**Mus musculus Stc1 (Stanniocalcin-1)**

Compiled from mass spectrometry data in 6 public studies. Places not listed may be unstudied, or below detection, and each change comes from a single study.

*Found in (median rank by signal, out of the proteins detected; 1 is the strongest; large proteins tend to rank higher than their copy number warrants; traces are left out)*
- embryonic fibroblasts — no. 6000 of 8800 (1 study)

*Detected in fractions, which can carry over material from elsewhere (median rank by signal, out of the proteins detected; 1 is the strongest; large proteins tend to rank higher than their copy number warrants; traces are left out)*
- 8661 pancreatic cancer cells, culture medium — no. 450 of 2600 (1 study)

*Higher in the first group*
- low-quality vs standard-quality feeder layer, medium at 6 h [conditioned medium of lethally irradiated mouse 3T3-J2 fibroblast feeder cells]: quantified only in LQ 6 h (n=3)
- Mmp2 knockout vs wild type [conditioned medium of primary astrocytes cultured from newborn mice]: 1.7× (n=7)
- Dmxl1 and Dmxl2 double knockout vs control sgRNA [conditioned Opti-MEM medium (secretome) of doxycycline-induced Cas9 mouse embryonic fibroblasts]: quantified only in Dmxl1/2 DKO (n=5)
- 6-AN/Cys@ZIF-8 (24 h) vs untreated [mouse Hepa1-6 hepatoma cells]: 12× (n=4)